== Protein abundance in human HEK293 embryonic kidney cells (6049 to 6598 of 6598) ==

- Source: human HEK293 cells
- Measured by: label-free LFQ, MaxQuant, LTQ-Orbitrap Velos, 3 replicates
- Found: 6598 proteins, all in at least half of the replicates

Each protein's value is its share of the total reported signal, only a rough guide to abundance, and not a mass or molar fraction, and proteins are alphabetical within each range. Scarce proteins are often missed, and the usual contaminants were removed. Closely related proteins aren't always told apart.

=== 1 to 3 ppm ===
- A1CF
- ABCC5
- ACSL6
- ACSM3
- ACTL8
- ACTR3B
- ADCY6
- ADSS1
- AGAP1
- AGRN
- AJUBA
- AMACR
- AMDHD2
- ANGEL1
- ANKRD27
- ANKRD44
- ANTXR1
- AP1S3
- ARHGAP10
- ARHGAP25
- ARHGAP27
- ARHGAP32
- ARHGEF11
- ARHGEF28
- ARHGEF40
- ARL5A
- ARSB
- ATRN
- B4DJ76 – cDNA FLJ54004, moderately similar to Band 4.1-like protein 2
- B4DJJ3 – cDNA FLJ52307
- B4DRA4 – Protein CUSTOS
- B4GALT1
- BAD
- BCL11B
- BCL9L
- BICC1
- BLOC1S3
- BMP2K
- BRMS1
- BRSK2
- C3orf33
- C5orf24
- C9orf72
- CAAP1
- CAB39L
- CADM4
- CADPS2
- CARNMT1
- CASKIN2
- CBR4
- CBX2
- CCDC174
- CCDC82
- CCNA2
- CD109
- CD47
- CD99
- CDAN1
- CDC20
- CDCA7
- CDR2L
- CGAS
- CHCHD1
- CHCHD5
- CHRAC1
- CHST12
- CIB1
- CLCN6
- CLIC3
- CLIP2
- CLMN
- CLYBL
- CMTR2
- CNPY4
- CNRIP1
- COBL
- CORO2B
- COX14
- CREB1
- CRY1
- CRYBG1
- CSGALNACT2
- CTIF
- CYTB
- CYTH3
- DAB2
- DCBLD2
- DDX11L8/DDX12P
- DDX60
- DEAF1
- DECR2
- DENND11
- DEPDC5
- DGKH
- DHRS11
- DHX32
- DLC1
- DNA2
- DNAJB2
- DNAJB5
- DNAJC30
- DNTT
- DOK1
- DONSON
- DOT1L
- DPP7
- DTWD1
- DYNC2I2
- EEIG2
- EIF2AK3
- EIF5A2
- ELOVL1
- ELP5
- EMC6
- ENDOG
- ENTPD5
- ERICH5
- ERN1
- ESRRB
- EVPL
- EZHIP
- FAM83G
- FAS
- FASTKD3
- FBXL17
- FBXL6
- FBXO38
- FCSK
- FER
- FITM2
- FKBP11
- FLCN
- FNTB
- FOXA1
- FRK
- FRMD4A
- FRMD6
- FUNDC2
- FUOM
- GALNT4
- GATA3
- GATAD1
- GCNT3
- GDF15
- GDPD3
- GGT1/GGT3P
- GHITM
- GLIPR2
- GMPR
- GNPTG
- GOLM1
- GOLT1B
- GOSR2
- GPBP1
- GPBP1L1
- GSTA4
- GTF2H3
- GZF1
- H1-1
- HAPLN1
- HID1
- HIVEP1
- HLA-B
- HLA-E
- HMGA2
- HMGCR
- HMGN3
- HOMER3
- HSD17B8
- HSP90AA4P
- HSPB8
- ICAM1
- ICE2
- IFI30
- IFT88
- IMPA2
- ING1
- ING2
- INPP4B
- INTS5
- INTS6L
- IQSEC2
- ITM2B
- ITM2C
- JARID2
- JUND
- KANSL1
- KANSL3
- KAT5
- KBTBD2
- KCT2
- KCTD18
- KIAA0930
- KIF13A
- KIF16B
- KIF18B
- KIRREL1
- KLHDC2
- LDHD
- LEPR
- LGALS8
- LIMK1
- LPXN
- LRCH1
- LRRC14
- LRRC20
- LYSMD3
- MACO1
- MAP3K6
- MAPDA
- MAPK7
- MARCHF6
- MAST3
- MB21D2
- MBIP
- MCF2L
- MCM10
- MCRIP2
- ME3
- MED28
- MET
- METAP1D
- METTL21A
- MEX3A
- MGMT
- Mgu
- MICAL2
- MKRN1
- MLF2
- MMAA
- MMACHC
- MNT
- MOCOS
- MOCS1
- MON1A
- MORC4
- MOXD1
- MRC2
- MSL1
- MST1R
- MT-CO3
- MT-ND4
- MT2A
- MTFMT
- MTFR1
- MTRF1
- MUS81
- MVB12B
- MXRA8
- NAB2
- NADK
- NAPB
- NAXD
- NDUFA7
- NDUFAF5
- NECTIN3
- NEU1
- NEU3
- NFATC3
- NFKBIE
- NFKBIL1
- NHSL3
- NINJ1
- NMI
- NMRAL1
- NMT2
- NOVA2
- NPHP3
- NSUN6
- NUBP1
- NUBPL
- OBSL1
- OGDHL
- ORMDL3
- OSBPL7
- OSGEPL1
- PABPC4L
- PCGF1
- PCLAF
- PDE3A
- PDE4D
- PDE8A
- PDSS1
- PEAK1
- PHF1
- PHF14
- PI4K2B
- PIGO
- PLEK2
- PLEKHA2
- PLEKHA3
- PLEKHA7
- PLEKHA8
- PLEKHF1
- PLPP1
- PLPP3
- PLSCR1
- PLXND1
- POF1B
- POMGNT2
- POMP
- PPFIA2
- PPP2R5B
- PPP3CB
- PRADC1
- PRKCE
- PRKCH
- PRMT6
- PRMT9
- PSEN1
- PSMC3IP
- PTPN7
- PTPRA
- PVR
- PWWP2A
- Q6ZNF7 – cDNA FLJ16146 fis, clone BRAMY2040159, highly similar to Homo sapiens MRIP-1 mRNA
- RAB27B
- RAB3B
- RAD54B
- RAD9A
- RALGAPA2
- RAPGEF1
- RAPGEF2
- RASSF2
- RASSF5
- RBCK1
- RBPMS
- RCE1
- RFLNB
- RHBDD1
- RIGI
- RMI2
- RNASEL
- RNF139
- RNF8
- RPS6KA4
- RPS6KB2
- RPUSD3
- RRN3
- RSAD1
- RTTN
- SAMD4A
- SBF2
- SCD5
- SCRN2
- SDC2
- SEC11C
- SECISBP2L
- SERPINE1
- SGPP1
- SH3BGRL2
- SH3BP5L
- SIPA1L1
- SIX6
- SLC10A7
- SLC12A6
- SLC25A16
- SLC25A36
- SLC25A40
- SLC27A1
- SLC35B2
- SLC43A1
- SLC9A7
- SLFN5
- SMG9
- SNRNP35
- SNX15
- SNX33
- SOX2/LACTB/SOX1/…
- SRGAP1
- STAP2
- STING1
- STRIP2
- SULT2B1
- SUV39H2
- SYTL4
- SZRD1
- TAF1A
- TBC1D1
- TBC1D31
- TBX3
- TCF12
- TDRP
- TESC
- TEX30
- TGFB1I1
- TGOLN2
- TIMM17A
- TIMP1
- TMEM102
- TMEM115
- TMEM126A
- TMEM126B
- TMEM160
- TMEM245
- TMEM65
- TMUB1
- TNFRSF10A
- TNFRSF10B
- TOM1L2
- TOR4A
- TPBG
- TPST1
- TRAF4
- TRAM2
- TRIM68
- TRPV2
- TSC22D1
- TTC17
- TTYH3
- TUT1
- TYW3
- UBE2J1
- UGT2B17/UGT2B15
- UNC93B1
- USE1
- USP42
- VANGL2
- VTI1A
- WASHC2A/WASHC2C
- WDCP
- WWC2
- XRCC3
- XYLT2
- ZBTB43
- ZBTB7B
- ZCCHC10
- ZDHHC13
- ZEB2
- ZKSCAN8
- ZMIZ1
- ZMYND11
- ZNF106
- ZNF292
- ZNRF2

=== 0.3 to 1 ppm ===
- ABCG2
- ABITRAM
- ADAM15
- AFAP1
- AHR
- ANTKMT
- APOL2
- ARL4C
- ATN1
- BBS1
- BCORL1
- BICRA
- BMP1
- BTG3
- C7orf25
- CAMK2B
- CD320
- CDC42BPG
- CENPN
- CHDH
- CLTCL1
- COG5
- CPM
- CRMP1
- CSTF2T
- CT45A2/CT45A1/CT45A3
- CUEDC1
- DCUN1D3
- E2F4
- FAM76B
- FANCG
- FCGRT
- FKRP
- GANC
- GHDC
- GNA12
- GPX2
- GRHL2
- IRS1
- JADE2
- JMJD7/PLA2G4B
- KDM1B
- LDLRAP1
- LPIN3
- MAN2A2
- MAN2B2
- MAP3K1
- MED13
- MFGE8
- MICALL2
- MMP14
- MTFR1L
- MX1
- NDUFA4L2
- NEK3
- NPR2
- OARD1
- P4HTM
- PABIR1
- PALM3
- PDE5A
- PEX6
- PFKFB4
- PICK1
- PIK3CD
- PLCD3
- PLCL1
- PLEKHO2
- PRKAR1B
- PSMB9
- RAB4B
- RAB8B
- RAP1GAP2
- RBMS2
- SALL2
- SAMD1
- SCAP
- SEMA3C
- SEMA4C
- SGSM3
- SNX13
- SNX21
- SP110
- SPINT1
- ST14
- SULF2
- SYNE3
- TCHP
- TEP1
- TERF1
- TFAP2C
- TGFB1
- TMPPE
- TMT1B
- TNFAIP1
- TRIM47
- TRPM7
- TSR3
- UBN1
- USP30
- WDR13
- YY2
- ZFAND5
- ZNF33A/ZNF33B
- ZNF655
- ZNF740

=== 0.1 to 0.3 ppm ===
- C4BPA
- FCHSD1
- GDA
- GJA1
- IFIH1
- MYPN
- PEX11G
- PLPP6
- ZNF362